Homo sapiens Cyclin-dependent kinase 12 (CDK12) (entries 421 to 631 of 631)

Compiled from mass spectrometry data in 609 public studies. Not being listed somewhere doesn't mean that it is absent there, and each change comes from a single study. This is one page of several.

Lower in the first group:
* day 17 of differentiation vs day 0 [human induced pluripotent stem cells differentiated into keratinocytes in culture]: 1.9× (n=5)
* day 7 of neuronal differentiation vs undifferentiated iPSCs [human KOLF2.1J iPSCs differentiated into neurons in culture]: 2.1× (n=5)
* day 10 of neuronal differentiation vs undifferentiated iPSCs [human KOLF2.1J iPSCs differentiated into neurons in culture]: 2.4× (n=5)
* day 14 of neuronal differentiation vs undifferentiated iPSCs [human KOLF2.1J iPSCs differentiated into neurons in culture]: 3.1× (n=5)
* day 21 of neuronal differentiation vs undifferentiated iPSCs [human KOLF2.1J iPSCs differentiated into neurons in culture]: 3.8× (n=5)
* day 28 of neuronal differentiation vs undifferentiated iPSCs [human KOLF2.1J iPSCs differentiated into neurons in culture]: 2.8× (n=5)
* day 21 of differentiation vs day 0 iPSCs [human Ff-I01 iPSCs differentiated into hepatocyte-like cells in 2D culture]: 1.5× (n=3)
* imatinib-resistant ImR vs parental K562, both drug-free [human K562 chronic myeloid leukemia cells and their imatinib-resistant derivative ImR]: 1.4× (n=4)
* differentiation day 3 (72 h) vs proliferating myoblasts (day -1) [immortalized human KM155C25 skeletal muscle satellite cells]: 1.4× (n=3)
* differentiation day 4 (96 h) vs proliferating myoblasts (day -1) [immortalized human KM155C25 skeletal muscle satellite cells]: 1.6× (n=3)
* day 15 of differentiation vs day 0, wild type [human LUHMES cells differentiated towards neurons in culture]: 1.9× (n=3)
* STARD7 shRNA knockdown vs control shRNA [human MCF7 breast cancer cells]: 1.8× (n=3)
* long-term estrogen-deprived (LTED) cells in their own estrogen-free medium vs parental cells in normal medium [human MCF7 breast cancer cells]: 1.5× (n=3)
* palbociclib (7 days) vs DMSO, in serum-containing medium [human MDA-MB-231 breast cancer cells]: 1.5× (n=2)
* palbociclib (7 days) vs DMSO, serum-free medium for the last 24 h [human MDA-MB-231 breast cancer cells]: 1.5× (n=3)
* extracellular ORF8 (12 h) vs mock [human monocyte-derived M1 macrophages (M-CSF differentiated, then LPS and IFN-γ for 2 days)]: 1.6× (n=3)
* radioresistant OE33R vs parental radiosensitive OE33P [human OE33 oesophageal adenocarcinoma cells]: 2.1× (n=4)
* wheldone (1 µM, 24 h) vs DMSO [human OV231 ovarian cancer cells]: 1.7× (n=3)
* PC3 prostate cancer cells vs benign RWPE-1 cells, both in MEM [human PC3 prostate cancer cells vs human RWPE-1 benign prostate epithelial cells]: 1.9× (n=3)
* hypoxia (1% O2, 24 h) vs normoxia (20% O2, 24 h) [primary proximal tubular epithelial cells cultured from human kidney]: 1.4× (n=3)
* day 3 vs day 0 of neuronal induction, 2D culture [human ReNcell neural stem cells differentiated into neurons]: 1.4× (n=2)
* day 8 vs day 0 of neuronal induction, 2D culture [human ReNcell neural stem cells differentiated into neurons]: 1.6× (n=2)
* day 18 vs day 0 of neuronal induction, 2D culture [human ReNcell neural stem cells differentiated into neurons]: 1.6× (n=2)
* day 8 vs day 0 of neuronal induction, 3D culture [human ReNcell neural stem cells differentiated into neurons]: 1.3× (n=2)
* FT671 vs DMSO, undifferentiated [human SH-SY5Y neuroblastoma cells]: 1.9× (n=3)
* 3% FBS vs 10% FBS, both with retinoic acid for 6 days [human SH-SY5Y neuroblastoma cells]: quantified only in high RA d6 (n=3)
* day 60 vs day 40 [intact dorsal forebrain-enriched telencephalic organoids grown from human H9 embryonic stem cells]: 1.3× (n=3)
* day 90 vs day 60 [intact dorsal forebrain-enriched telencephalic organoids grown from human H9 embryonic stem cells]: 1.4× (n=3)
* 20 nm ammonium gold nanoparticles (15 µg/mL, 24 h) vs untreated [undifferentiated human THP-1 monocytic cells]: 2.3× (n=3)
* DON vs untreated [human U1 promonocytic cells latently infected with HIV-1]: 1.3× (n=3)
* DON plus prostratin vs untreated [human U1 promonocytic cells latently infected with HIV-1]: 1.4× (n=3)
* H2O2 (60 min) vs untreated [chromatin fraction of human U2OS cells]: 1.6× (n=4)
* DON vs untreated [human U937 promonocytic cells]: 1.4× (n=3)
* DON plus prostratin vs untreated [human U937 promonocytic cells]: 1.5× (n=3)

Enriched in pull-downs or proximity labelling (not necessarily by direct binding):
* BRD9-TurboID vs mCherry-TurboID control [streptavidin pull-downs of biotinylated proteins from human A549 cells expressing BRD9-TurboID vs streptavidin pull-downs of biotinylated proteins from human A549 cells expressing mCherry-TurboID]: 4.5× (n=3)
* FLAG-PLIN5 pull-down vs FLAG-β-Gal pull-down [anti-FLAG pull-downs from human AC16 cardiomyocytes]: quantified only in PLIN5 wt IP (n=3)
* BirA*-TLK2 pull-down vs BirA* alone [streptavidin pull-downs of biotinylated proteins from human AD-293 cells transiently expressing BirA* fusions, grown with biotin]: 3.2× (n=9)
* DHX15 pull-down vs control IgG [immunoprecipitates from cultured human cells carrying a control Renilla sgRNA]: 2.1× (n=3)
* XIST RNA FISH+ labeling vs control [streptavidin pull-downs of biotinylated proteins from fixed human cultured cells]: 4.1× (n=3)
* BirA*-GR pull-down vs BirA* alone, both with dexamethasone [BioID streptavidin pull-downs of BirA*-GR from human Flp-In T-REx 293 cells vs streptavidin pull-downs of BirA* control from human Flp-In T-REx 293 cells]: 5.1× (n=2)
* BirA-ADAR1 p110 EAA mutant vs BirA-GFP, untreated [BioID proximity-labeling pull-downs from human Flp-In T-REx 293 cells]: quantified only in p110 EAA untreated (n=3)
* BirA-ADAR1 p110 EAA mutant vs BirA-GFP, both interferon alpha 2a treated [BioID proximity-labeling pull-downs from human Flp-In T-REx 293 cells]: quantified only in p110 EAA IFN (n=3)
* ZCCHC4-GFP pull-down vs GFP alone [anti-GFP pull-downs from human HEK293 cells expressing ZCCHC4-GFP vs anti-GFP pull-downs from human HEK293 cells expressing GFP]: quantified only in ZCCHC4-GFP (n=6)
* EYA4-APEX vs cytosolic APEX [APEX proximity-labelling streptavidin pull-downs from human HEK293 cells expressing mu-opioid receptor]: 5.4× (n=3)
* full-length RNPS1-TurboID vs NLS-TurboID control [streptavidin pull-downs of biotinylated proteins from human HEK293 Flp-In T-REx cells expressing FLAG-TurboID constructs]: 5.4× (n=4)
* full-length RNPS1-UltraID vs NLS-UltraID control [streptavidin pull-downs of biotinylated proteins from human HEK293 Flp-In T-REx cells expressing Myc-UltraID constructs]: 3.4× (n=4)
* BirA*Flag-tLT330 pull-down vs BirA*Flag alone [streptavidin pull-downs from human HEK293 cells]: 3.2× (n=3)
* BirA-RAD18 vs BirA control, both UV-exposed with biotin [streptavidin pull-downs from human HEK-293 cells expressing AP-ubiquitin and BirA constructs]: 2× (n=3)
* anti-CCT3 IP vs mock IgG IP, nuclear fraction [pull-downs from the nuclear fraction of DSP-crosslinked human HEK293-F cells]: quantified only in nucleus CCT3 (n=4)
* XO44 probe pull-down vs no-probe control [XO44 probe pull-downs from human HEK293T cells]: 35× (n=2)
* TurboID-FOXI1 pull-down vs TurboID alone [streptavidin pull-downs from human 293T cells expressing TurboID]: 6× (n=3)
* TurboID-FOXN4 pull-down vs TurboID alone [streptavidin pull-downs from human 293T cells expressing TurboID]: 9.2× (n=3)
* TRMT112-BirA* pull-down vs eGFP-BirA* [BioID streptavidin pull-downs from human HEK293T cells]: 3.3× (n=5)
* ERα-Flag BAR without doxycycline vs with doxycycline (ERα-Flag silenced) [anti-Flag BAR pull-downs from human MCF7-Tet-Off cells with inducible ERα-Flag]: 9× (n=3)
* XO44 probe vs no-probe vehicle [XO44 probe pull-downs from human MV4-11 cells]: 29× (n=2)
* XO44 probe vs no probe [XO44 probe pull-downs from human MV4-11 cells]: 20× (n=2)
* Ac4GalNAz-labelled pull-down vs vehicle (DMSO) pull-down [streptavidin pull-downs of newly synthesized extracellular matrix proteins from human NCI-H358 lung carcinoma cell tumoroids]: quantified only in tumoroid Ac4GalNAz (n=4)
* miniTurbo-mCherry-p62 proximity labelling vs mCherry-p62 without miniTurbo [streptavidin pull-downs of biotinylated proteins from human RPE1 cells stably expressing mCherry-p62]: 2.3× (n=4)
* myc-BirA*-TLE1 proximity labelling vs myc-BirA* alone [streptavidin pull-downs from human U2OS cells expressing myc-BirA* constructs]: 5.8× (n=2)
* myc-BirA*-TLE3 proximity labelling vs myc-BirA* alone [streptavidin pull-downs from human U2OS cells expressing myc-BirA* constructs]: 5.4× (n=2)
* TurboID-TAp53β pull-down vs TurboID alone [streptavidin pull-downs from human U2OS Flp-In T-REx cells expressing TurboID fusions, induced with tetracycline for 24 h]: 3.2× (n=3)
* TurboID-Δ133p53α pull-down vs TurboID alone [streptavidin pull-downs from human U2OS Flp-In T-REx cells expressing TurboID fusions, induced with tetracycline for 24 h]: 2.3× (n=3)

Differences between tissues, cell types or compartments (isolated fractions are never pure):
* late vs early endosomes, infected without amphotericin B [Homo sapiens A549 cells]: 1.8× lower (n=3)
* CAF secretome vs colorectal cancer cell secretome [Homo sapiens culture medium]: 1.3× lower (n=9)
* cancer-associated fibroblasts vs cancer cell lines [Homo sapiens]: 1.7× lower (n=3)
* nucleus vs cytosol, resting cells [Homo sapiens CD4+ T cells]: 5.5× higher (n=3)
* membrane/organelle fraction vs cytosol, resting cells [Homo sapiens CD4+ T cells]: 4.5× higher (n=3)
* nucleus vs cytoplasm in mock-infected cells [Homo sapiens cultured cells]: 25× higher (n=4)
* fibroblasts vs iPSCs [Homo sapiens]: 1.7× lower (n=3)
* foreskin fibroblasts vs H9 embryonic stem cells [Homo sapiens]: 1.3× lower (n=3)
* foreskin fibroblasts vs HS980 embryonic stem cells [Homo sapiens]: 1.7× lower (n=3)
* nuclear fraction vs cytoplasmic fraction [Homo sapiens HEK293F cells]: 8.2× higher (n=4)
* microsomes vs cell lysate [human HEK293T cells expressing cleavable epitope-tagged REEP5]: 1.4× lower (n=3)
* HepG2 cells vs PH5CH hepatocytes [Homo sapiens]: 1.6× higher (n=3)
* RKO cells vs iPSCs [Homo sapiens]: 1.4× higher (n=3)

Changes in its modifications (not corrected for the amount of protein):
* K139 acetylation (Q9NYV4): MS-275 (3 µM, 6 h) vs untreated [human HAP1 cells]: 1.4× higher (n=3)
* K139 acetylation (Q9NYV4): MS-275 (3 µM, 24 h) vs untreated [human HAP1 cells]: 2.8× higher (n=3)
* K756 acetylation (Q9NYV4): MS-275 (3 µM, 24 h) vs untreated [human HAP1 cells]: 1.4× lower (n=3)
* K973 acetylation (Q9NYV4): HDAC3 knockout with catalytically inactive HDAC3 vs wild type [human HAP1 cells]: 1.4× higher (n=3)
* S102 and/or S105 phosphorylation (Q9NYV4): 30 min anti-IgM stimulation vs unstimulated, both with DMSO solvent [human BL-2 Burkitt lymphoma cells]: 3.4× higher (n=2)
* S1053 phosphorylation (Q9NYV4): 10% serum (10 min) vs untreated [human cardiac myocytes (HCM) in culture]: 8.2× higher (n=4)
* S1082 phosphorylation (Q9NYV4): differentiated adipocytes (solvent) vs preadipocytes [differentiated human SGBS adipocytes at day 12 vs human SGBS preadipocytes]: 1.5× higher (n=4)
* S1083 phosphorylation (Q9NYV4): bFGF (50 ng/ml, 5 min) vs PBS, both with C7 pretreatment [human D425 medulloblastoma cells]: 1.5× lower (n=2)
* S1083 phosphorylation (Q9NYV4): activation for 6 h vs unstimulated [human Jurkat T cells]: 2.3× lower (n=3)
* S1083 phosphorylation (Q9NYV4): DYRK1B-SFB overexpression (doxycycline, 36 h) vs DYRK1B control line [human RPE1 epithelial cells]: 1.3× lower (n=2)
* S1083 phosphorylation (Q9NYV4): SCF (30 min) vs untreated [human skin-derived mast cells cultured from skin]: 1.5× lower (n=3)
* S1083 phosphorylation (Q9NYV4): SCF (30 min) vs untreated [human skin-derived mast cells cultured from foreskin tissue]: 1.5× lower (n=3)
* S1083 phosphorylation (Q9NYV4): LB-100 (4 µM, 12 h) vs untreated [human SW-480 colorectal adenocarcinoma cells]: 1.5× lower (n=4)
* S133 phosphorylation (Q9NYV4): bFGF (50 ng/ml, 5 min) vs PBS, both with DMSO pretreatment [human D425 medulloblastoma cells]: 1.3× lower (n=3)
* S133 phosphorylation (Q9NYV4): bFGF (50 ng/ml, 5 min) vs PBS, both with C7 pretreatment [human D425 medulloblastoma cells]: 1.6× lower (n=2)
* S14 phosphorylation (Q9NYV4): vvDD-IL2 vaccinia virus infection vs mock [human PANC-1 pancreatic carcinoma cells]: 1.3× higher (n=4)
* S154 phosphorylation (Q9NYV4): additional 10% serum (10 min) vs untreated [human SU-DHL-4 cells]: 38× lower (n=4)
* S228 phosphorylation (Q9NYV4): MRTX1257 (24 h) vs DMSO [human MIA PaCa-2 pancreatic cancer cells]: 1.4× lower (n=4)
* S236 phosphorylation (Q9NYV4): 30 min anti-IgM stimulation vs unstimulated, both with DMSO solvent [human BL-2 Burkitt lymphoma cells]: 1.8× lower (n=2)
* S249 phosphorylation (Q9NYV4): 30 min anti-IgM stimulation vs unstimulated, both with DMSO solvent [human BL-2 Burkitt lymphoma cells]: 1.6× lower (n=2)
* S249 phosphorylation (Q9NYV4): DYRK1A(WT)-SFB overexpression vs parental [human RPE-1 retinal pigment epithelial cells]: 1.8× higher (n=4)
* S249 phosphorylation (Q9NYV4): kinase-dead DYRK1A(K188R)-SFB vs wild-type DYRK1A-SFB overexpression [human RPE-1 retinal pigment epithelial cells]: 1.8× lower (n=4)
* S249 phosphorylation (Q9NYV4): MRTX1257 (72 h) vs DMSO [human SW837 colorectal cancer cells]: 1.7× higher (n=4)
* S256 phosphorylation (Q9NYV4): cisplatin for 24 h vs untreated, V5-CT45 cells [human OVCAR5 ovarian cancer cells]: 3.2× higher (n=4)
* S265 phosphorylation (Q9NYV4): okadaic acid vs untreated [human retinal pigment epithelial cells]: 1.7× lower (n=3)
* S274 phosphorylation (Q9NYV4): 10% serum (10 min) vs untreated [human HepG2 cells]: 2.2× lower (n=4)
* S274 phosphorylation (Q9NYV4): cisplatin for 24 h vs untreated, V5 control cells [human OVCAR5 ovarian cancer cells]: 2.4× higher (n=4)
* S274 phosphorylation (Q9NYV4): cisplatin for 24 h vs untreated, V5-CT45 cells [human OVCAR5 ovarian cancer cells]: 2.4× higher (n=4)
* S274 phosphorylation (Q9NYV4): MRTX1257 (72 h) vs DMSO [human SW837 colorectal cancer cells]: 2.1× higher (n=4)
* S274 and/or S276 phosphorylation (Q9NYV4): 2 µM rosiglitazone vs solvent control [differentiated human SGBS adipocytes at day 12]: 1.8× higher (n=4)
* S276 phosphorylation (Q9NYV4): 10% serum (10 min) vs untreated [human HepG2 cells]: 2.2× lower (n=4)
* S276 phosphorylation (Q9NYV4): cisplatin for 24 h vs untreated, V5 control cells [human OVCAR5 ovarian cancer cells]: 2.2× higher (n=4)
* S276 phosphorylation (Q9NYV4): cisplatin for 24 h vs untreated, V5-CT45 cells [human OVCAR5 ovarian cancer cells]: 2.2× higher (n=4)
* S276 phosphorylation (Q9NYV4): MRTX1257 (72 h) vs DMSO [human SW837 colorectal cancer cells]: 2.1× higher (n=4)
* S301 phosphorylation (Q9NYV4): MRTX1257 (24 h) vs DMSO [human SW837 colorectal cancer cells]: 1.4× higher (n=4)
* S301 and/or S303 phosphorylation (Q9NYV4): doxycycline-induced KRAS G12D vs vehicle [human iPSC-derived alveolar epithelial type 2 cells carrying doxycycline-inducible KRAS G12D]: 1.6× lower (n=4)
* S303 phosphorylation (Q9NYV4): MRTX1257 (24 h) vs DMSO [human NCI-H358 lung cancer cells]: 1.4× higher (n=4)
* S303 phosphorylation (Q9NYV4): USP7 inhibitor (4 h) vs untreated [human retinal pigment epithelial cells]: 1.3× lower (n=2)
* S303 phosphorylation (Q9NYV4): okadaic acid vs untreated [human retinal pigment epithelial cells]: 1.5× lower (n=3)
* S303 phosphorylation (Q9NYV4): MRTX1257 (24 h) vs DMSO [human SW837 colorectal cancer cells]: 1.8× higher (n=4)
* S303 phosphorylation (Q9NYV4): MRTX1257 (72 h) vs DMSO [human SW837 colorectal cancer cells]: 1.7× higher (n=4)
* S312 phosphorylation (Q9NYV4): MRTX1257 (24 h) vs DMSO [human MIA PaCa-2 pancreatic cancer cells]: 1.6× higher (n=4)
* S318 phosphorylation (Q9NYV4): LB-100 (4 µM, 12 h) vs untreated [human SW-480 colorectal adenocarcinoma cells]: 1.5× lower (n=4)
* S32 phosphorylation (Q9NYV4): MRTX1257 (72 h) vs DMSO [human NCI-H358 lung cancer cells]: 1.5× lower (n=4)
* S323 phosphorylation (Q9NYV4): monkeypox virus infection (24 h) vs mock [human foreskin fibroblast HFF-1 cells]: 1.7× lower (n=5)
* S323 phosphorylation (Q9NYV4): MRTX1257 (24 h) vs DMSO [human MIA PaCa-2 pancreatic cancer cells]: 1.3× higher (n=4)
* S323 phosphorylation (Q9NYV4): LB-100 (4 µM, 12 h) vs untreated [human SW-480 colorectal adenocarcinoma cells]: 1.8× lower (n=4)
* S323 and/or S325 phosphorylation (Q9NYV4): USP7 inhibitor (4 h) vs untreated [human retinal pigment epithelial cells]: 1.5× lower (n=2)
* S323 and/or S325 phosphorylation (Q9NYV4): okadaic acid vs untreated [human retinal pigment epithelial cells]: 1.8× lower (n=3)
* S325 phosphorylation (Q9NYV4): MRTX1257 (24 h) vs DMSO [human MIA PaCa-2 pancreatic cancer cells]: 2.5× higher (n=4)
* S325 phosphorylation (Q9NYV4): cisplatin for 24 h vs untreated, V5-CT45 cells [human OVCAR5 ovarian cancer cells]: 2.9× higher (n=4)
* S325 phosphorylation (Q9NYV4): LB-100 (4 µM, 12 h) vs untreated [human SW-480 colorectal adenocarcinoma cells]: 2.9× lower (n=4)
* S325 phosphorylation (Q9NYV4): MRTX1257 (24 h) vs DMSO [human SW837 colorectal cancer cells]: 1.5× higher (n=4)
* S332 phosphorylation (Q9NYV4): CT45 siRNA vs control siRNA, untreated [human 59M ovarian cancer cells]: 1.8× higher (n=4)
* S332 phosphorylation (Q9NYV4): 10% serum (10 min) vs untreated [human DLD-1 cells]: 8.1× lower (n=4)
* S332 phosphorylation (Q9NYV4): ARS-1620 (24 h) vs DMSO [human MIA PaCa-2 pancreatic cancer cells grown in 3D ultra-low adherence culture]: 12× lower (n=3)
* S332 phosphorylation (Q9NYV4): MRTX1257 (24 h) vs DMSO [human MIA PaCa-2 pancreatic cancer cells]: 1.7× higher (n=4)
* S332 phosphorylation (Q9NYV4): 10% serum (10 min) vs untreated [human ML-1 cells]: 25× lower (n=4)
* S332 phosphorylation (Q9NYV4): cisplatin for 24 h vs untreated, V5 control cells [human OVCAR5 ovarian cancer cells]: 1.7× higher (n=4)
* S332 phosphorylation (Q9NYV4): cisplatin for 24 h vs untreated, V5-CT45 cells [human OVCAR5 ovarian cancer cells]: 2.2× higher (n=4)
* S333 phosphorylation (Q9NYV4): CT45 siRNA vs control siRNA, untreated [human 59M ovarian cancer cells]: 2.1× higher (n=4)
* S333 phosphorylation (Q9NYV4): activation for 6 h vs unstimulated [human Jurkat T cells]: 2.4× lower (n=3)
* S333 phosphorylation (Q9NYV4): cisplatin for 24 h vs untreated, V5 control cells [human OVCAR5 ovarian cancer cells]: 1.8× higher (n=4)
* S333 phosphorylation (Q9NYV4): differentiated adipocytes (solvent) vs preadipocytes [differentiated human SGBS adipocytes at day 12 vs human SGBS preadipocytes]: quantified only in solvent (n=4)
* S334 phosphorylation (Q9NYV4): MRTX1257 (24 h) vs DMSO [human NCI-H358 lung cancer cells]: 1.5× higher (n=4)
* S334 phosphorylation (Q9NYV4): monkeypox virus infection (24 h) vs mock [human foreskin fibroblast HFF-1 cells]: 1.7× lower (n=5)
* S334 phosphorylation (Q9NYV4): cisplatin for 24 h vs untreated, V5 control cells [human OVCAR5 ovarian cancer cells]: 1.8× higher (n=4)
* S334 phosphorylation (Q9NYV4): cisplatin for 24 h vs untreated, V5-CT45 cells [human OVCAR5 ovarian cancer cells]: 1.9× higher (n=4)
* S334 phosphorylation (Q9NYV4): differentiated adipocytes (solvent) vs preadipocytes [differentiated human SGBS adipocytes at day 12 vs human SGBS preadipocytes]: 2.6× higher (n=4)
* S334 phosphorylation (Q9NYV4): MRTX1257 (24 h) vs DMSO [human SW837 colorectal cancer cells]: 1.5× higher (n=4)
* S334 phosphorylation (Q9NYV4): MRTX1257 (72 h) vs DMSO [human SW837 colorectal cancer cells]: 1.9× higher (n=4)
* S341 phosphorylation (Q9NYV4): okadaic acid vs untreated [human retinal pigment epithelial cells]: 1.5× lower (n=3)
* S343 phosphorylation (Q9NYV4): CT45 siRNA vs control siRNA, untreated [human 59M ovarian cancer cells]: 1.9× higher (n=4)
* S343 phosphorylation (Q9NYV4): 30 min anti-IgM stimulation vs unstimulated, both with DMSO solvent [human BL-2 Burkitt lymphoma cells]: 1.4× higher (n=2)
* S343 phosphorylation (Q9NYV4): 10% serum (10 min) vs untreated [human ML-1 cells]: 1.6× lower (n=4)
* S343 phosphorylation (Q9NYV4): vvDD-IL2 vaccinia virus infection vs mock [human PANC-1 pancreatic carcinoma cells]: 1.5× higher (n=4)
* S343 and/or S345 phosphorylation (Q9NYV4): okadaic acid vs untreated [human retinal pigment epithelial cells]: 1.4× lower (n=3)
* S345 phosphorylation (Q9NYV4): CT45 siRNA vs control siRNA, untreated [human 59M ovarian cancer cells]: 1.8× higher (n=4)
* S345 phosphorylation (Q9NYV4): 10% serum (10 min) vs untreated [human ML-1 cells]: 1.6× lower (n=4)
* S355 and/or S357 and/or S359 phosphorylation (Q9NYV4): CT45 siRNA vs control siRNA, untreated [human 59M ovarian cancer cells]: 2.8× higher (n=4)
* S357 phosphorylation (Q9NYV4): MRTX1257 (24 h) vs DMSO [human MIA PaCa-2 pancreatic cancer cells]: 1.5× higher (n=4)
* S357 phosphorylation (Q9NYV4): okadaic acid vs untreated [human retinal pigment epithelial cells]: 1.4× lower (n=3)
* S359 phosphorylation (Q9NYV4): MRTX1257 (24 h) vs DMSO [human NCI-H358 lung cancer cells]: 1.4× higher (n=4)
* S359 phosphorylation (Q9NYV4): MRTX1257 (24 h) vs DMSO [human MIA PaCa-2 pancreatic cancer cells]: 1.5× higher (n=4)
* S359 phosphorylation (Q9NYV4): brigatinib (2.5 µM, 1 h) vs untreated [human OVCAR-8 ovarian cancer cells]: 2.5× higher (n=3)
* S359 phosphorylation (Q9NYV4): okadaic acid vs untreated [human retinal pigment epithelial cells]: 1.5× lower (n=3)
* S359 phosphorylation (Q9NYV4): 8 days vs 0 min of differentiation [human pluripotent stem cells differentiating into cerebral organoids]: 1.6× lower (n=4)
* S382 phosphorylation (Q9NYV4): activation for 6 h vs unstimulated [human Jurkat T cells]: 1.7× higher (n=3)
* S383 and/or S385 phosphorylation (Q9NYV4): activation for 6 h vs unstimulated [human Jurkat T cells]: 1.8× lower (n=3)
* S383 and/or S385 phosphorylation (Q9NYV4): USP7 inhibitor (4 h) vs untreated [human retinal pigment epithelial cells]: 1.4× lower (n=2)
* S383 and/or S385 phosphorylation (Q9NYV4): okadaic acid vs untreated [human retinal pigment epithelial cells]: 1.3× lower (n=3)
* S400 phosphorylation (Q9NYV4): 10% serum (10 min) vs untreated [human BT-474 cells]: 6.8× higher (n=4)
* S420 phosphorylation (Q9NYV4): RICTOR shRNA vs scrambled shRNA, both after ionizing irradiation [human ACHN kidney cancer cells with RICTOR shRNA vs human ACHN kidney cancer cells with scrambled shRNA]: 11× higher (n=4)
* S420 phosphorylation (Q9NYV4): ionizing irradiation vs not irradiated, scrambled shRNA [human ACHN kidney cancer cells with scrambled shRNA]: 14× lower (n=4)
* S420 phosphorylation (Q9NYV4): DYRK1B-SFB overexpression (doxycycline, 36 h) vs DYRK1B control line [human RPE1 epithelial cells]: 1.4× lower (n=2)
* S423 phosphorylation (Q9NYV4): CT45 siRNA vs control siRNA, carboplatin [human 59M ovarian cancer cells]: 1.6× lower (n=4)
* S423 phosphorylation (Q9NYV4): SARS-CoV-2 infection (24 h) vs mock [human A549-ACE2 cells]: 1.6× lower (n=3)
* S423 phosphorylation (Q9NYV4): 30 min anti-IgM stimulation vs unstimulated, both with DMSO solvent [human BL-2 Burkitt lymphoma cells]: 1.4× lower (n=2)
* S423 phosphorylation (Q9NYV4): MRTX1257 (24 h) vs DMSO [human NCI-H358 lung cancer cells]: 1.3× higher (n=4)
* S423 phosphorylation (Q9NYV4): activation for 6 h vs unstimulated [human Jurkat T cells]: 2.6× lower (n=3)
* S423 phosphorylation (Q9NYV4): cisplatin for 24 h vs untreated, V5 control cells [human OVCAR5 ovarian cancer cells]: 1.7× lower (n=4)
* S423 phosphorylation (Q9NYV4): cisplatin for 24 h vs untreated, V5-CT45 cells [human OVCAR5 ovarian cancer cells]: 2.3× lower (n=4)
* S423 phosphorylation (Q9NYV4): USP7 inhibitor (2 h) vs untreated [human retinal pigment epithelial cells]: 1.4× lower (n=3)
* S423 phosphorylation (Q9NYV4): USP7 inhibitor (4 h) vs untreated [human retinal pigment epithelial cells]: 1.5× lower (n=2)
* S476 phosphorylation (Q9NYV4): vvDD-IL2 vaccinia virus infection vs mock [human PANC-1 pancreatic carcinoma cells]: 1.5× higher (n=4)
* S614 phosphorylation (Q9NYV4): 10% serum (10 min) vs untreated [human ML-1 cells]: 31× higher (n=4)
* S644 phosphorylation (Q9NYV4): Salmonella infection (30 min) vs uninfected [human HCT116 cells]: 1.7× higher (n=3)
* S644 phosphorylation (Q9NYV4): MRTX1257 (24 h) vs DMSO [human MIA PaCa-2 pancreatic cancer cells]: 1.6× higher (n=4)
* S644 phosphorylation (Q9NYV4): cisplatin for 24 h vs untreated, V5-CT45 cells [human OVCAR5 ovarian cancer cells]: 1.8× lower (n=4)
* S644 phosphorylation (Q9NYV4): MRTX1257 (24 h) vs DMSO [human SW837 colorectal cancer cells]: 1.3× higher (n=4)
* S651 phosphorylation (Q9NYV4): additional 10% serum (10 min) vs untreated [human SU-DHL-4 cells]: 93× lower (n=4)
* S681 phosphorylation (Q9NYV4): CT45 siRNA vs control siRNA, untreated [human 59M ovarian cancer cells]: 1.6× lower (n=4)
* S681 phosphorylation (Q9NYV4): 30 min anti-IgM stimulation vs unstimulated, both with DMSO solvent [human BL-2 Burkitt lymphoma cells]: 1.5× lower (n=2)
* S681 phosphorylation (Q9NYV4): 10% serum (10 min) vs untreated [human cardiac myocytes (HCM) in culture]: 6.6× lower (n=4)
* S681 phosphorylation (Q9NYV4): 10% serum (10 min) vs untreated [human DLD-1 cells]: 3.1× lower (n=4)
* S681 phosphorylation (Q9NYV4): kinase-dead DYRK1A(K188R)-SFB vs wild-type DYRK1A-SFB overexpression [human RPE-1 retinal pigment epithelial cells]: 1.4× lower (n=4)
* S681 phosphorylation (Q9NYV4): LB-100 (4 µM, 12 h) vs untreated [human SW-480 colorectal adenocarcinoma cells]: 3.1× lower (n=4)
* S685 phosphorylation (Q9NYV4): CT45 siRNA vs control siRNA, untreated [human 59M ovarian cancer cells]: 1.6× lower (n=4)
* S685 phosphorylation (Q9NYV4): 10% serum (10 min) vs untreated [human HaCaT cells]: 2.7× lower (n=4)
* S685 phosphorylation (Q9NYV4): kinase-dead DYRK1A(K188R)-SFB vs wild-type DYRK1A-SFB overexpression [human RPE-1 retinal pigment epithelial cells]: 1.4× lower (n=4)
* S685 phosphorylation (Q9NYV4): LB-100 (4 µM, 12 h) vs untreated [human SW-480 colorectal adenocarcinoma cells]: 2.7× lower (n=4)
* S685 phosphorylation (Q9NYV4): MRTX1257 (72 h) vs DMSO [human SW837 colorectal cancer cells]: 1.6× higher (n=4)
* T1076 phosphorylation (Q9NYV4): 2 µM rosiglitazone vs solvent control [differentiated human SGBS adipocytes at day 12]: 1.9× lower (n=4)
* T1244 phosphorylation (Q9NYV4): 10% serum (10 min) vs untreated [human cardiac myocytes (HCM) in culture]: 4.6× lower (n=4)
* T1246 phosphorylation (Q9NYV4): cisplatin for 24 h vs untreated, V5 control cells [human OVCAR5 ovarian cancer cells]: quantified only in V5 cisplatin 24h (n=4)
* T514 phosphorylation (Q9NYV4): 8 days vs 0 min of differentiation [human pluripotent stem cells differentiating into cerebral organoids]: 1.4× lower (n=4)
* T648 phosphorylation (Q9NYV4): 10% serum (10 min) vs untreated [human ML-1 cells]: 4.8× lower (n=4)
* T648 phosphorylation (Q9NYV4): additional 10% serum (10 min) vs untreated [human SU-DHL-4 cells]: 100× higher (n=4)
* T692 phosphorylation (Q9NYV4): cisplatin for 24 h vs untreated, V5-CT45 cells [human OVCAR5 ovarian cancer cells]: 2.6× lower (n=4)
* T893 phosphorylation (Q9NYV4): hypoxia and glucose deprivation vs normoxia and glucose-replete [human 5637 bladder cancer cells]: 2.7× higher (n=3)
* T893 phosphorylation (Q9NYV4): SARS-CoV-2 infection (24 h) vs mock [human A549-ACE2 cells]: 3.6× higher (n=3)
* T893 phosphorylation (Q9NYV4): activation for 6 h vs unstimulated [human Jurkat T cells]: 2.5× lower (n=3)
* T893 phosphorylation (Q9NYV4): cisplatin for 24 h vs untreated, V5 control cells [human OVCAR5 ovarian cancer cells]: 1.7× lower (n=4)
* T893 phosphorylation (Q9NYV4): vvDD-IL2 vaccinia virus infection vs mock [human PANC-1 pancreatic carcinoma cells]: 1.4× lower (n=4)
* T893 phosphorylation (Q9NYV4): 2 µM rosiglitazone vs solvent control [differentiated human SGBS adipocytes at day 12]: quantified only in rosiglitazone (n=4)
* T893 phosphorylation (Q9NYV4): differentiated adipocytes (solvent) vs preadipocytes [differentiated human SGBS adipocytes at day 12 vs human SGBS preadipocytes]: quantified only in preadipocytes (n=4)